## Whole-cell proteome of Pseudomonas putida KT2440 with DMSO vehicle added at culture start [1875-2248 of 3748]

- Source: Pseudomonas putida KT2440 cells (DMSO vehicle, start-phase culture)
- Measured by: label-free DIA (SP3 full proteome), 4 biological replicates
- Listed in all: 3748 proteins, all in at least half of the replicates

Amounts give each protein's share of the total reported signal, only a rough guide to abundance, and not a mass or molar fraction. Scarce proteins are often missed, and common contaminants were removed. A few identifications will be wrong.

- PP_3506 Magnesium chelatase, subunit ChII	70 ppm
- thiE Thiamine-phosphate synthase	70 ppm
- PP_1013 histidine kinase	70 ppm
- wbpY Glycosyl transferase WbpY	70 ppm
- srkA Stress response kinase A	70 ppm
- PP_2277 ApeA N-terminal domain-containing protein	70 ppm
- PP_1523 Phage protein	69 ppm
- ispD 2-C-methyl-D-erythritol 4-phosphate cytidylyltransferase	69 ppm
- PP_4943 Glycosyl transferase	69 ppm
- PP_2182 ProQ/FinO domain-containing protein	69 ppm
- yggW Heme chaperone HemW	69 ppm
- soxG Sarcosine oxidase subunit gamma	69 ppm
- PP_4334 ParA family protein	69 ppm
- PP_0094 5'-nucleotidase	69 ppm
- PP_1901 UPF0434 protein PP_1901	69 ppm
- PP_3997 Glycosyl transferase	69 ppm
- rbsR DNA-binding transcriptional repressor	69 ppm
- PP_4200 Solute-binding protein family 3/N-terminal domain-containing protein	68 ppm
- hisQ Histidine / lysine / arginine / ornithine ABC transporter-permease subunit	68 ppm
- PP_5375 Transcriptional regulator, LysR family	68 ppm
- flgE Flagellar hook protein FlgE	68 ppm
- PP_5620 MAE-28990/MAE-18760-like HEPN domain-containing protein	68 ppm
- cobJ Precorrin-3B C17-methyltransferase	68 ppm
- moeA Molybdopterin molybdenumtransferase	68 ppm
- PP_1091 Leucyl-tRNA synthetase	68 ppm
- czrSA Sensor protein	68 ppm
- flgK Flagellar hook-associated protein 1	68 ppm
- norR DNA-binding transcriptional dual regulator (NO)	68 ppm
- nicP-I Porin-like protein	68 ppm
- folM Dihydrofolate reductase / dihydromonapterin reductase	68 ppm
- xenB Xenobiotic reductase B	68 ppm
- mraZ Transcriptional regulator MraZ	68 ppm
- PP_4261 Cation-transporting P-type ATPase	68 ppm
- dedA Conserved inner membrane protein	67 ppm
- PP_0506 ABC efflux transporter, permease protein	67 ppm
- PP_1152 Membrane fusion efflux protein	67 ppm
- PP_3563 SCP domain-containing protein	67 ppm
- PP_1843 Mg2+/Co2+ transporter	67 ppm
- PP_5010 Polyhydroxyalkanoic acid system protein	67 ppm
- PP_0637 Transposase	66 ppm
- rsmJ Ribosomal RNA small subunit methyltransferase J	66 ppm
- PP_3651 histidine kinase	66 ppm
- PP_1775 Metallo-beta-lactamase family protein	66 ppm
- yhhJ Translation related protein	66 ppm
- PP_1057 Transcriptional regulator, PadR family	66 ppm
- znuC Zinc import ATP-binding protein ZnuC	66 ppm
- PP_3231 Carboxylic ester hydrolase	66 ppm
- dppA-I Dipeptide ABC transporter-periplasmic binding protein	66 ppm
- PP_3421 histidine kinase	66 ppm
- copA-II Copper resistance protein A	66 ppm
- PP_5324 Response regulator	66 ppm
- fdhA Formaldehyde dehydrogenase	66 ppm
- ybgJ Allophanate hydrolase subunit	66 ppm
- sbcB Exodeoxyribonuclease I	66 ppm
- hda Regulator of DnaA that prevents premature reinitiation of DNA replication	66 ppm
- PP_5451 Phage protein	66 ppm
- PP_3440 Glycosyltransferase family 61 protein	65 ppm
- PP_1124 Copper resistance protein D domain-containing protein	65 ppm
- PP_2019 Multidrug efflux transporter, RND family	65 ppm
- PP_0097 DNA-binding protein	65 ppm
- PP_3130 mannan endo-1,4-beta-mannosidase	65 ppm
- rsgA Small ribosomal subunit biogenesis GTPase RsgA	65 ppm
- PP_0241 Transporter	65 ppm
- PP_0580 MaoC domain protein	65 ppm
- PP_4435 RidA family protein	65 ppm
- galP-I Porin-like protein	65 ppm
- PP_2475 Transcriptional regulator, TetR family	65 ppm
- ydiU Protein nucleotidyltransferase YdiU	65 ppm
- PP_5019 Ribosomal RNA small subunit methyltransferase E	65 ppm
- PP_3033 Transcriptional repressor, CI/C2 family	65 ppm
- secG Protein-export membrane protein SecG	65 ppm
- pvdY Hydroxyproline acetylase	65 ppm
- PP_4105 Thioesterase domain-containing protein	65 ppm
- PP_4551 Hydrolase, alpha/beta fold family	65 ppm
- PP_5526 CopG family transcriptional regulator	65 ppm
- PP_1879 Ig-like domain-containing protein	64 ppm
- PP_0055 Transcriptional regulator	64 ppm
- PP_4556 SnoaL-like domain-containing protein	64 ppm
- PP_5259 Transcriptional regulator, LysR family	64 ppm
- PP_1648 Uncharacterized protein	64 ppm
- PP_4652 Membrane protein	63 ppm
- hemA Glutamyl-tRNA reductase	63 ppm
- PP_2094 Nitrate-binding protein NasS	63 ppm
- PP_4424 Uncharacterized HTH-type transcriptional regulator y4tD	63 ppm
- PP_4447 DUF4297 domain-containing protein	63 ppm
- PP_0262 Thioesterase putative domain-containing protein	63 ppm
- puuB Gamma-glutamylputrescine oxidase	63 ppm
- PP_1927 Arsenical resistance protein ArsH	63 ppm
- PP_5210 Alcohol dehydrogenase, zinc-containing	63 ppm
- thrB Homoserine kinase	63 ppm
- PP_4916 Esterase	63 ppm
- PP_2507 Oxidoreductase, short-chain dehydrogenase/reductase family	63 ppm
- rlmE Ribosomal RNA large subunit methyltransferase E	62 ppm
- bioB Biotin synthase	62 ppm
- PP_0345 Heptose kinase WapP	62 ppm
- acoR Acetoin catabolism regulatory protein	62 ppm
- grxC Glutaredoxin	62 ppm
- mgtA Magnesium-transporting ATPase, P-type 1	62 ppm
- PP_2742 (S)-ureidoglycine aminohydrolase cupin domain-containing protein	62 ppm
- PP_0682 UPF0114 protein PP_0682	62 ppm
- recG ATP-dependent DNA helicase RecG	62 ppm
- htrB Lipid A biosynthesis acyltransferase	62 ppm
- PP_1697 Transcriptional regulator, GntR family	62 ppm
- pxpA2 5-oxoprolinase subunit A 2	61 ppm
- mrcB Penicillin-binding protein 1B	61 ppm
- PP_5350 Transcriptional regulator, RpiR family	61 ppm
- PP_5710 Lipoprotein	61 ppm
- PP_3527 Transcriptional regulator, TetR family	61 ppm
- fliA RNA polymerase sigma factor FliA	61 ppm
- rpmE Large ribosomal subunit protein bL31	61 ppm
- fliF Flagellar M-ring protein	61 ppm
- PP_2125 Probable lipid kinase YegS-like	61 ppm
- ampC Beta-lactamase	61 ppm
- PP_1143 3-hydroxyisobutyrate dehydrogenase family protein	61 ppm
- PP_3602 2,5-dioxovalerate dehydrogenase	61 ppm
- PP_4732 Coenzyme Q-binding protein COQ10 START domain-containing protein	61 ppm
- PP_2296 MarR family transcriptional regulator	60 ppm
- PP_4941 N-acetylglucosaminylphosphatidylinositol deacetylase	60 ppm
- PP_0281 Amino acid ABC transporter, permease protein	60 ppm
- PP_5133 DUF2868 domain-containing protein	60 ppm
- exbD Biopolymer transport protein ExbD	60 ppm
- PP_3593 Amino acid ABC transporter, periplasmic binding protein	60 ppm
- PP_3067 PIN like domain-containing protein	60 ppm
- nhaB Na(+)/H(+) antiporter NhaB	60 ppm
- PP_5312 Helicase	60 ppm
- PP_4872 UPF0313 protein PP_4872	60 ppm
- rlmN Dual-specificity RNA methyltransferase RlmN	60 ppm
- PP_0507 ABC efflux transporter, ATP-binding protein	60 ppm
- nth Endonuclease III	60 ppm
- PP_1644 NAD(P)H dehydrogenase (Quinone)	60 ppm
- PP_0695 DUF3375 domain-containing protein	60 ppm
- PP_1370 Glycosyl transferase, group 1 family protein	60 ppm
- PP_2343 Zeta toxin domain-containing protein	60 ppm
- cobT Nicotinate-nucleotide--dimethylbenzimidazole phosphoribosyltransferase	60 ppm
- PP_2126 DNA-binding response regulator, LuxR family	60 ppm
- PP_2203 Metal-binding protein	60 ppm
- PP_3329 DUF2254 domain-containing protein	60 ppm
- PP_1359 Membrane protein FxsA	59 ppm
- PP_3897 HIRAN domain-containing protein	59 ppm
- rlmD 23S rRNA (uracil(1939)-C(5))-methyltransferase RlmD	59 ppm
- PP_4277 Transcriptional regulator, GntR family	59 ppm
- PP_4429 Transcriptional regulator, GntR family	59 ppm
- PP_2709 Long-chain-fatty-acid--CoA ligase	59 ppm
- PP_3669 Transcriptional regulator, LysR family	59 ppm
- PP_4590 YcgL domain-containing protein PP_4590	59 ppm
- PP_3788 Non-ribosomal peptide synthetase	59 ppm
- PP_2472 Transcriptional regulator, MerR family	59 ppm
- PP_2181 Transcriptional regulator, Cro/CI family	59 ppm
- rsmE Ribosomal RNA small subunit methyltransferase E	59 ppm
- PP_2793 Acyl-CoA dehydrogenase family protein	59 ppm
- PP_3300 Transcriptional regulator, tetR family	58 ppm
- cusF Probable exported copper efflux protein	58 ppm
- PP_1504 Pilin assembly protein	58 ppm
- PP_2418 Cobalamin ABC transporter, periplasmic	58 ppm
- PP_2347 DNA-binding response regulator	58 ppm
- PP_1310 Serine aminopeptidase S33 domain-containing protein	58 ppm
- PP_0026 Cobalt/cadmium/zinc exporter	58 ppm
- peaA Quinohaemoprotein amine dehydrogenase, alpha subunit	58 ppm
- PP_3366 Transcriptional regulator, LysR family	58 ppm
- def2 Peptide deformylase 2	58 ppm
- PP_4418 DUF7693 domain-containing protein	58 ppm
- PP_3712 N-acetyltransferase domain-containing protein	58 ppm
- PP_4514 Esterase of the alpha-beta hydrolase superfamily	58 ppm
- PP_4592 Metal dependent hydrolase	58 ppm
- proP Osmosensory proline/betaine/H+ permease	58 ppm
- flgG Flagellar basal-body rod protein FlgG	58 ppm
- PP_1526 Beta-(1-3)-glucosyl transferase	58 ppm
- iscR DNA-binding transcriptional dual regulator 2Fe-2S cluster IscR	58 ppm
- PP_1922 DUF2726 domain-containing protein	58 ppm
- aroP-II Aromatic amino acid transport protein	58 ppm
- dppC Dipeptide ABC transporter-putative membrane subunit	58 ppm
- ampD N-acetyl-anhydromuramyl-L-alanine-amidase	58 ppm
- PP_0163 Transcriptional regulator	57 ppm
- PP_2325 2-dehydropantoate 2-reductase	57 ppm
- PP_0748 Cupin fold metalloprotein WbuC cupin domain-containing protein	57 ppm
- yhjG Uncharacterized protein YhjG	57 ppm
- PP_1700 Acyltransferase	57 ppm
- urtE Urea ABC transporter, ATP-binding protein	57 ppm
- PP_5495 Uncharacterized protein	57 ppm
- PP_3254 Nucleosidase	57 ppm
- PP_4482 Transcriptional regulator, AraC family	57 ppm
- PP_4177 Pirin family protein	57 ppm
- PP_3627 Uncharacterized protein	57 ppm
- wbpV UDP-sugar epimerase	57 ppm
- PP_1363 Tetratricopeptide repeat protein	57 ppm
- PP_2700 Glutathione-dependent peroxiredoxin	57 ppm
- rbsK Ribokinase	57 ppm
- PP_3526 Transcriptional regulator, AraC family	57 ppm
- speB Agmatinase	57 ppm
- PP_4988 histidine kinase	57 ppm
- nfrB Bacteriophage N4 receptor, inner membrane subunit	57 ppm
- colS histidine kinase	57 ppm
- PP_0180 Cytochrome c family protein	57 ppm
- PP_3242 GGDEF domain protein	56 ppm
- pucL 2-oxo-4-hydroxy-4-carboxy-5-ureidoimidazoline decarboxylase	56 ppm
- PP_1942 Transcriptional regulator, LysR family	56 ppm
- PP_3341 Putative nickel-responsive regulator	56 ppm
- PP_3738 Transcriptional regulator VanR	56 ppm
- PP_1062 MutT/nudix family protein	56 ppm
- PP_2625 Type VI secretion system-associated protein TagO	56 ppm
- PP_1839 DUF1902 domain-containing protein	56 ppm
- copB-I Copper resistance protein B	56 ppm, detected in 3 of 4
- pdxY Pyridoxal kinase PdxY	56 ppm
- ruvB Holliday junction branch migration complex subunit RuvB	56 ppm
- ptsH Phosphocarrier protein HPr	56 ppm
- flhF Flagellar biosynthesis protein FlhF	56 ppm
- PP_0160 Ferrioxamine receptor	56 ppm
- PP_3557 Methyl-accepting chemotaxis transducer	56 ppm
- PP_1126 Hydrolase	56 ppm
- mucA Sigma factor AlgU negative regulatory protein	56 ppm
- PP_1824 Smr domain protein	56 ppm
- PP_5521 Uncharacterized protein	56 ppm
- yegE Diguanylate cyclase with phosphodiesterase domain	56 ppm
- PP_3705 GAF domain-containing protein	56 ppm
- PP_5134 G domain-containing protein	55 ppm
- PP_3763 CobF protein	55 ppm
- lexA1 LexA repressor 1	55 ppm
- PP_4824 histidine kinase	55 ppm
- PP_2934 Dienelactone hydrolase	55 ppm
- PP_1350 histidine kinase	55 ppm
- lolD Lipoprotein-releasing system ATP-binding protein LolD	55 ppm
- ispA Farnesyl diphosphate synthase	55 ppm
- dbpA ATP-dependent RNA helicase, specific for 23S rRNA	55 ppm
- PP_1585 Antidote protein	55 ppm
- fruK Phosphofructokinase	55 ppm
- ansA Type 1 L-asparaginase	55 ppm
- kdpE Two-component system DNA-binding response activator KdpE	55 ppm
- kgtP Alpha-ketoglutarate permease	55 ppm
- mreC Cell shape-determining protein MreC	55 ppm
- PP_2912 non-specific serine/threonine protein kinase	55 ppm
- PP_2032 ATPase	55 ppm
- glcG GlcG protein	55 ppm
- PP_4314 CENP-V/GFA domain-containing protein	55 ppm
- fumC-I Fumarate hydratase class II	54 ppm
- PP_1148 Uncharacterized protein	54 ppm
- PP_1500 Lipoprotein	54 ppm
- sbcD Nuclease SbcCD subunit D	54 ppm
- PP_0409 Oxygen sensor histidine kinase NreB	54 ppm
- PP_1959 Uncharacterized protein	54 ppm
- ubiJ Ubiquinone biosynthesis accessory factor UbiJ	54 ppm
- PP_2447 Peptidase C39 family protein	54 ppm
- PP_4199 Lipoprotein	54 ppm
- PP_5618 Cro/CI transcriptional regulator	54 ppm
- PP_0595 Transcriptional regulator, LysR family	54 ppm
- hmgR Hmg transcriptional repressor	54 ppm
- spuC-I Polyamine:pyruvate transaminase	54 ppm
- PP_2989 Oxidoreductase, short chain dehydrogenase/reductase family	54 ppm
- PP_0414 Polyamine ABC transporter, permease protein	54 ppm
- PP_0594 Transcriptional regulator, TetR family	54 ppm
- PP_3094 Type VI secretion system lipoprotein TssJ	54 ppm
- PP_0908 DUF1513 domain-containing protein	54 ppm
- csdA Probable cysteine desulfurase	54 ppm
- queE 7-carboxy-7-deazaguanine synthase	54 ppm
- PP_4543 N-acetyltransferase	53 ppm
- PP_2663 GfdT protein	53 ppm
- PP_4143 Methyltransferase type 11 domain-containing protein	53 ppm
- hisE Phosphoribosyl-ATP pyrophosphatase	53 ppm
- PP_3104 Uncharacterized protein	53 ppm
- PP_4628 Flavodoxin-like domain-containing protein	53 ppm
- wbpZ Glycosyl transferase	53 ppm
- PP_1112 MFS transporter	53 ppm
- PP_2505 GAF domain/GGDEF domain protein	53 ppm
- PP_2713 DNA-binding response regulator	53 ppm
- PP_5449 Lipoprotein	53 ppm
- Nuh Ribonucleoside hydrolase	53 ppm
- PP_0938 TIGR02099 family protein	53 ppm
- etp protein-tyrosine-phosphatase	52 ppm
- smc Chromosome partition protein Smc	52 ppm
- PP_5337 LysR family transcriptional regulator	52 ppm
- betA-I Choline dehydrogenase	52 ppm
- plsB Glycerol-3-phosphate acyltransferase	52 ppm
- lldP L-lactate permease	52 ppm
- aotP Arginine/ornithine transport ATP-binding protein AotP	52 ppm
- pabB aminodeoxychorismate synthase	52 ppm
- tnpT-II Cointegrate resolution protein T Tn4652	52 ppm
- hemD Uroporphyrinogen-III synthase	52 ppm
- PP_4618 Protein SirB1 N-terminal domain-containing protein	52 ppm
- braE High-affinity branched-chain amino acid transport system permease protein BraE	52 ppm
- bioF 8-amino-7-oxononanoate synthase	52 ppm
- PP_4812 Putative 3-methyladenine DNA glycosylase	52 ppm
- atnUDX NUDIX hydrolase	52 ppm
- PP_4969 DUF1090 domain-containing protein	52 ppm
- PP_3757 Chemotaxis protein CheY	52 ppm
- PP_1501 Lipoprotein	51 ppm
- PP_2083 Lipase	51 ppm
- PP_2740 Transcriptional regulator, MerR family	51 ppm
- tctD Transcriptional regulatory protein tctD	51 ppm
- PP_4173 histidine kinase	51 ppm
- PP_5488 Uncharacterized protein	51 ppm
- PP_2578 ABC-type transport auxiliary lipoprotein component domain-containing protein	51 ppm
- PP_2806 Transcriptional regulator, TetR family	51 ppm
- gstA Protein GstA	51 ppm
- PP_0357 Glycine cleavage system transcriptional repressor	51 ppm
- pet Aminopyrimidine aminohydrolase	51 ppm
- PP_0672 Sensory box protein	51 ppm
- PP_4921 Transporter, NCS1 nucleoside transporter family	51 ppm
- fieF Divalent cation efflux transporter	51 ppm
- PP_3294 Universal stress protein family	51 ppm
- trmD tRNA (guanine-N(1)-)-methyltransferase	50 ppm
- copR-I Transcriptional activator protein	50 ppm
- PP_4564 Lipoprotein	50 ppm
- bkdR Bkd operon transcriptional regulator	50 ppm
- braD High-affinity branched-chain amino acid transport system permease protein BraD	50 ppm
- PP_2882 2-hydroxychromene-2-carboxylate isomerase	50 ppm
- PP_4932 D-arabinose 1-dehydrogenase	50 ppm
- PP_2305 PNPLA domain-containing protein	50 ppm
- PP_3454 Transcriptional regulatory protein	50 ppm
- PP_4695 histidine kinase	50 ppm
- PP_2185 formate dehydrogenase	50 ppm
- tatA-II Sec-independent protein translocase protein TatA	50 ppm
- PP_4954 Integral membrane protein YccS N-terminal domain-containing protein	50 ppm
- recB RecBCD enzyme subunit RecB	50 ppm
- PP_4040 Enzyme of the glyoxalase family	50 ppm
- PP_2730 Lipoprotein	50 ppm
- PP_0997 HTH-type transcriptional regulatory protein TyrR	50 ppm
- PP_3896 Transcriptional regulator, Cro/CI family	50 ppm
- PP_1725 Nucleotide pyrophosphatase	50 ppm
- PP_2575 YMGG-like Gly-zipper domain-containing protein	49 ppm
- PP_2739 Sensory box protein	49 ppm
- pdhR DNA-binding transcriptional dual regulator, LldR-L-lactate	49 ppm
- PP_2074 Transcriptional regulator, LysR family	49 ppm
- PP_4151 Excisionase domain protein	49 ppm
- PP_0346 Heptose kinase WapQ	49 ppm
- PP_4951 Drug resistance transporter, EmrB/QacA family	49 ppm
- yfbS Transporter	49 ppm
- PP_2093 NasT	49 ppm
- PP_2791 Aminoglycoside phosphotransferase	49 ppm
- PP_2744 Ribose-phosphate pyrophosphokinase family protein	49 ppm
- hflD High frequency lysogenization protein HflD homolog	49 ppm
- PP_2184 Formate dehydrogenase, beta subunit	49 ppm
- PP_2011 Cobalt chelatase	49 ppm
- ydcT Predicted polyamine ABC transporter, ATP-binding protein	49 ppm
- PP_3517 DUF2950 domain-containing protein	49 ppm
- PP_4764 Histone deacetylase family protein	49 ppm
- PP_5094 Pyridoxal phosphate homeostasis protein	48 ppm
- PP_0103 Cytochrome c oxidase subunit 2	48 ppm
- sdhE FAD assembly factor SdhE	48 ppm
- PP_0413 Polyamine ABC transporter, permease protein	48 ppm
- PP_3582 RND efflux transporter, outer membrane protein	48 ppm
- PP_4662 ABM domain-containing protein	48 ppm
- PP_5037 Outer membrane lipoprotein Blc	48 ppm
- PP_4996 Putative pre-16S rRNA nuclease	48 ppm
- PP_0740 Transcriptional regulator, MerR family	48 ppm
- ftsK DNA translocase FtsK	48 ppm
- cysU Sulfate transport system permease protein CysT	48 ppm
- kefA Mechanosensitive channel protein, intermediate (Smaller, MscS-like) conductance, K+ efflux	48 ppm
- benK Benzoate MFS transporter	48 ppm
- PP_3671 Oxidoreductase, aldo/keto reductase family	48 ppm
- PP_4994 TonB C-terminal domain-containing protein	48 ppm
- PP_3435 cyclic-guanylate-specific phosphodiesterase	48 ppm
- PP_5583 Uncharacterized protein	48 ppm
- yajO 2-carboxybenzaldehyde reductase	48 ppm
- iscA Iron-binding protein IscA	47 ppm
- PP_4100 Transcriptional regulator, Cro/CI family	47 ppm
- PP_1867 Spermidine synthase	47 ppm
- PP_2436 Transcriptional regulator, LysR family	47 ppm
- PP_5126 HDOD domain-containing protein	47 ppm
- pilI Protein PilI	47 ppm
- bolA DNA-binding transcriptional dual regulator	47 ppm
- dctD-III C4-dicarboxylate transport transcriptional regulatory protein	47 ppm
- PP_2110 Ribosomal large subunit pseudouridine synthase	47 ppm
- glpD Glycerol-3-phosphate dehydrogenase	47 ppm
- PP_0108 Transmembrane protein	47 ppm
- rarA Replication-associated recombination protein A	47 ppm
- oprI Major outer membrane lipoprotein	47 ppm
- PP_3835 histidine kinase	47 ppm
- dgcA Dimethylglycine dehydrogenase subunit	47 ppm
- PP_1832 Oxidase	47 ppm
- PP_3090 OmpA domain protein	47 ppm
- aphA Acetylpolyamine aminohydrolase	47 ppm
- rlmF Ribosomal RNA large subunit methyltransferase F	47 ppm
- PP_0244 Thioesterase domain-containing protein	47 ppm
- PP_5333 Lipoprotein	46 ppm
- PP_3087 Excinuclease ABC subunit A	46 ppm